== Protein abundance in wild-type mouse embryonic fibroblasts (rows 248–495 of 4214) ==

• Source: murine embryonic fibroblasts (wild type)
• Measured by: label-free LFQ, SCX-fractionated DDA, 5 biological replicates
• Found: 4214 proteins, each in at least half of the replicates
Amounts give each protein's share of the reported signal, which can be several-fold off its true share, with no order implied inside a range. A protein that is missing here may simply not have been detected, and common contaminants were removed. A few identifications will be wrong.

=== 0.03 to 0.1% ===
gene	description
Aars1	Alanine--tRNA ligase, cytoplasmic
Abracl	Costars family protein ABRACL
Aco2	Aconitate hydratase, mitochondrial
Acot7	Cytosolic acyl coenzyme A thioester hydrolase
Actr2	Actin-related protein 2
Actr3	Actin-related protein 3
Adh5	Alcohol dehydrogenase class-3
Ahcy	Adenosylhomocysteinase
Akap12	A-kinase anchor protein 12
Akr1b1	Aldo-keto reductase family 1 member B1
Aldh18a1	Delta-1-pyrroline-5-carboxylate synthase
Aldh2	Aldehyde dehydrogenase, mitochondrial
Anp32a	Acidic leucine-rich nuclear phosphoprotein 32 family member A
Anp32b	Acidic leucine-rich nuclear phosphoprotein 32 family member B
Ap2a2	AP-2 complex subunit alpha-2
Arcn1	Coatomer subunit delta
Arf1/Arf3	ADP-ribosylation factor 1
Arf4	ADP-ribosylation factor 4
Arhgap1	Rho GTPase-activating protein 1
Arl8a	ADP-ribosylation factor-like protein 8A
Arpc1b	Actin-related protein 2/3 complex subunit 1B
Arpc2	Actin-related protein 2/3 complex subunit 2
Arpc3	Actin-related protein 2/3 complex subunit 3
Arpc4	Actin-related protein 2/3 complex subunit 4
Arpc5	Actin-related protein 2/3 complex subunit 5
Asah1	Acid ceramidase
Asns	Asparagine synthetase [glutamine-hydrolyzing]
Ass1	Argininosuccinate synthase
Atic	Bifunctional purine biosynthesis protein ATIC
Atox1	Copper transport protein ATOX1
Atp5f1c	ATP synthase F(1) complex subunit gamma, mitochondrial
Atp5f1d	ATP synthase F(1) complex subunit delta, mitochondrial
Atp5me	ATP synthase F(0) complex subunit e, mitochondrial
Atp5po	ATP synthase peripheral stalk subunit OSCP, mitochondrial
Banf1	Barrier-to-autointegration factor
Btf3	Transcription factor BTF3
C1qbp	Complement component 1 Q subcomponent-binding protein, mitochondrial
Capn2	Calpain-2 catalytic subunit
Capns1	Calpain small subunit 1
Capza2	F-actin-capping protein subunit alpha-2
Capzb	F-actin-capping protein subunit beta
Cavin1	Caveolae-associated protein 1
Cct2	T-complex protein 1 subunit beta
Cct3	T-complex protein 1 subunit gamma
Cct4	T-complex protein 1 subunit delta
Cct5	T-complex protein 1 subunit epsilon
Cct6a	T-complex protein 1 subunit zeta
Cct7	T-complex protein 1 subunit eta
Cdc42	Cell division control protein 42 homolog
Clic4	Chloride intracellular channel protein 4
Col12a1	Collagen alpha-1(XII) chain
Col1a2	Collagen alpha-2(I) chain
Copa	Coatomer subunit alpha
Copb1	Coatomer subunit beta
Coro1c	Coronin-1C
Cox4i1	Cytochrome c oxidase subunit 4 isoform 1, mitochondrial
Cox5a	Cytochrome c oxidase subunit 5A, mitochondrial
Cox5b	Cytochrome c oxidase subunit 5B, mitochondrial
Cox7a2	Cytochrome c oxidase subunit 7A2, mitochondrial
Ctsb	Cathepsin B
Cyb5r3	NADH-cytochrome b5 reductase 3
Cycs	Cytochrome c, somatic
Dbn1	Drebrin
Ddah1	N(G),N(G)-dimethylarginine dimethylaminohydrolase 1
Ddost	Dolichyl-diphosphooligosaccharide--protein glycosyltransferase 48 kDa subunit
Ddx39b	Spliceosome RNA helicase Ddx39b
Dld	Dihydrolipoyl dehydrogenase, mitochondrial
Dlst	Dihydrolipoyllysine-residue succinyltransferase component of 2-oxoglutarate dehydrogenase complex, mitochondrial
Dpysl2	Dihydropyrimidinase-related protein 2
Dpysl4	Dihydropyrimidinase-related protein 4
Dync1h1	Cytoplasmic dynein 1 heavy chain 1
Eif2s3x	Eukaryotic translation initiation factor 2 subunit 3, X-linked
Eif4h	Eukaryotic translation initiation factor 4H
Eloc	Elongin-C
Ephx1	Epoxide hydrolase 1
Eprs1	Bifunctional glutamate/proline--tRNA ligase
Erp29	Endoplasmic reticulum resident protein 29
Etfa	Electron transfer flavoprotein subunit alpha, mitochondrial
Fabp5	Fatty acid-binding protein 5
Fech	Ferrochelatase, mitochondrial
Fermt2	Fermitin family homolog 2
Fhl1	Four and a half LIM domains protein 1
Fhl2	Four and a half LIM domains protein 2
Fkbp9	Peptidyl-prolyl cis-trans isomerase FKBP9
Flnc	Filamin-C
Fscn1	Fascin
Fus	RNA-binding protein FUS
G3bp1	Ras GTPase-activating protein-binding protein 1
Ganab	Neutral alpha-glucosidase AB
Garre1	Granule associated Rac and RHOG effector 1
Gars1	Glycine--tRNA ligase
Glud1	Glutamate dehydrogenase 1, mitochondrial
Gnb1	Guanine nucleotide-binding protein G(I)/G(S)/G(T) subunit beta-1
Gnb2	Guanine nucleotide-binding protein G(I)/G(S)/G(T) subunit beta-2
Gng12	Guanine nucleotide-binding protein G(I)/G(S)/G(O) subunit gamma-12
Got2	Aspartate aminotransferase, mitochondrial
Gstm2	Glutathione S-transferase Mu 2
Gstp1/Gstp2	Glutathione S-transferase P 1
H2az2/H2az1	Histone H2A.V
Hadha	Trifunctional enzyme subunit alpha, mitochondrial
Hdgf	Hepatoma-derived growth factor
Hdlbp	Vigilin
Hint1	Adenosine 5'-monophosphoramidase HINT1
Hnrnpf	Heterogeneous nuclear ribonucleoprotein F
Hnrnph1	Heterogeneous nuclear ribonucleoprotein H
Hnrnpl	Heterogeneous nuclear ribonucleoprotein L
Hnrnpm	Heterogeneous nuclear ribonucleoprotein M
Hnrnpr	Heterogeneous nuclear ribonucleoprotein Q
Hnrnpul2	Heterogeneous nuclear ribonucleoprotein U-like protein 2
Hspa4	Heat shock 70 kDa protein 4
Hspb1	Heat shock protein beta-1
Hyou1	Hypoxia up-regulated protein 1
Idh1	Isocitrate dehydrogenase [NADP] cytoplasmic
Idh2	Isocitrate dehydrogenase [NADP], mitochondrial
Ift22	Intraflagellar transport protein 22 homolog
Igf2bp3	Insulin-like growth factor 2 mRNA-binding protein 3
Ipo5	Importin-5
Iqgap1	Ras GTPase-activating-like protein IQGAP1
Khdrbs1	KH domain-containing, RNA-binding, signal transduction-associated protein 1
Kpnb1	Importin subunit beta-1
Lman1	Protein ERGIC-53
Macroh2a1	Core histone macro-H2A.1
Manf	Mesencephalic astrocyte-derived neurotrophic factor
Map4	Microtubule-associated protein 4
Map6	Microtubule-associated protein 6
Matr3	Matrin-3
Mdh1	Malate dehydrogenase, cytoplasmic
Me1	NADP-dependent malic enzyme
Mtatp8	ATP synthase F(0) complex subunit 8
Mthfd2	Bifunctional methylenetetrahydrofolate dehydrogenase/cyclohydrolase, mitochondrial
Mtpn	Myotrophin
Myl9	Myosin regulatory light polypeptide 9
Nap1l1	Nucleosome assembly protein 1-like 1
Nars1	Asparagine--tRNA ligase, cytoplasmic
Ncam1	Neural cell adhesion molecule 1
Ndufa4	Cytochrome c oxidase subunit NDUFA4
Nedd4	E3 ubiquitin-protein ligase NEDD4
Nme1	Nucleoside diphosphate kinase A
Npc2	NPC intracellular cholesterol transporter 2
Npm1	Nucleophosmin
Nutf2	Nuclear transport factor 2
Oat	Ornithine aminotransferase, mitochondrial
P3h2	Prolyl 3-hydroxylase 2
Pabpc4	Polyadenylate-binding protein
Palld	Palladin
Parva	Alpha-parvin
Pck2	Phosphoenolpyruvate carboxykinase [GTP], mitochondrial
Pdcd6ip	Programmed cell death 6-interacting protein
Pdia4	Protein disulfide-isomerase A4
Pdlim1	PDZ and LIM domain protein 1
Pdlim5	PDZ and LIM domain protein 5
Pdlim7	PDZ and LIM domain protein 7
Pgd	6-phosphogluconate dehydrogenase, decarboxylating
Pgrmc2	Membrane-associated progesterone receptor component 2
Plod1	Procollagen-lysine,2-oxoglutarate 5-dioxygenase 1
Ppa1	Inorganic pyrophosphatase
Ppic	Peptidyl-prolyl cis-trans isomerase C
Ppp1ca	Serine/threonine-protein phosphatase PP1-alpha catalytic subunit
Ppp2r1a	Serine/threonine-protein phosphatase 2A 65 kDa regulatory subunit A alpha isoform
Prdx6	Peroxiredoxin-6
Prep	Prolyl endopeptidase
Prkcsh	Glucosidase 2 subunit beta
Psat1	Phosphoserine aminotransferase
Psma5	Proteasome subunit alpha type-5
Psma6	Proteasome subunit alpha type-6
Psma7	Proteasome subunit alpha type-7
Psmb1	Proteasome subunit beta type-1
Psmc3	26S proteasome regulatory subunit 6A
Psmd4	26S proteasome non-ATPase regulatory subunit 4
Ptbp1	Polypyrimidine tract-binding protein 1
Rab11b/Rab11a	Ras-related protein Rab-11B
Rab1a	Ras-related protein Rab-1A
Rab1b	Ras-related protein Rab-1B
Rab2a	Ras-related protein Rab-2A
Rab5c	Ras-related protein Rab-5C
Rab6a/Rab6b	Ras-related protein Rab-6A
Rab7a	Ras-related protein Rab-7a
Rac1/Rac3	Ras-related C3 botulinum toxin substrate 1
Rad23b	UV excision repair protein RAD23 homolog B
Ranbp1	Ran-specific GTPase-activating protein
Rap1b	Ras-related protein Rap-1b
Rars1	Arginine--tRNA ligase, cytoplasmic
Rbm3	RNA-binding protein 3
Rbmxl1	RNA binding motif protein, X-linked-like-1
Rcn3	Reticulocalbin-3
Rhoa	Transforming protein RhoA
Rnh1	Ribonuclease inhibitor
Rpl10/Rpl10l	Large ribosomal subunit protein uL16
Rpl15	Large ribosomal subunit protein eL15
Rpl28	Large ribosomal subunit protein eL28
Rpl30	Large ribosomal subunit protein eL30
Rpl32	Large ribosomal subunit protein eL32
Rpl35a	Large ribosomal subunit protein eL33
Rpl37a	Large ribosomal subunit protein eL43
Rpn1	Dolichyl-diphosphooligosaccharide--protein glycosyltransferase subunit 1
Rps15	Small ribosomal subunit protein uS19
Rps21	Small ribosomal subunit protein eS21
Rps24	Small ribosomal subunit protein eS24
Rps26	Small ribosomal subunit protein eS26
Rps27	Small ribosomal subunit protein eS27
Rps28	Small ribosomal subunit protein eS28
Rrbp1	Ribosome-binding protein 1
S100a4	Protein S100-A4
Sar1a	Small COPII coat GTPase SAR1A
Sars1	Serine--tRNA ligase, cytoplasmic
Sec31a	Protein transport protein Sec31A
Septin9	Septin-9
Serbp1	SERPINE1 mRNA-binding protein 1
Serpinb6	Serpin B6
Set	Protein SET
Sfpq	Splicing factor, proline- and glutamine-rich
Sh3bgrl	Adapter Sh3bgrl
Shmt2	Serine hydroxymethyltransferase, mitochondrial
Slc25a5	ADP/ATP translocase 2
Snd1	Staphylococcal nuclease domain-containing protein 1
Snrpd3	Small nuclear ribonucleoprotein Sm D3
Snu13	NHP2-like protein 1
Sparc	SPARC
Sptan1	Spectrin alpha chain, non-erythrocytic 1
Sptbn1	Spectrin beta chain, non-erythrocytic 1
Srm	Spermidine synthase
Srsf2	Serine/arginine-rich splicing factor 2
Srsf6	Serine/arginine-rich splicing factor 6
Srsf7	Serine/arginine-rich splicing factor 7
Ssr1	Translocon-associated protein subunit alpha
Ssr4	Translocon-associated protein subunit delta
St13	Hsc70-interacting protein
Stip1	Stress-induced-phosphoprotein 1
Sumo2/Sumo3	Small ubiquitin-related modifier 2
Taldo1	Transaldolase
Tardbp	TAR DNA-binding protein 43
Tcp1	T-complex protein 1 subunit alpha
Tmed10	Transmembrane emp24 domain-containing protein 10
Tpp1	Tripeptidyl-peptidase 1
Tubb2b	Tubulin beta-2B chain
Tubb6	Tubulin beta-6 chain
Txndc17	Thioredoxin domain-containing protein 17
Txndc5	Thioredoxin domain-containing protein 5
Uba1	Ubiquitin-like modifier-activating enzyme 1
Ube2l3	Ubiquitin-conjugating enzyme E2 L3
Ube2n	Ubiquitin-conjugating enzyme E2 N
Ube2v2	Ubiquitin-conjugating enzyme E2 variant 2
Vapb	Vesicle-associated membrane protein-associated protein B
Vdac3	Non-selective voltage-gated ion channel VDAC3
Yars1	Tyrosine--tRNA ligase, cytoplasmic
Ybx1	Y-box-binding protein 1
Ywhah	14-3-3 protein eta
Zyx	Zyxin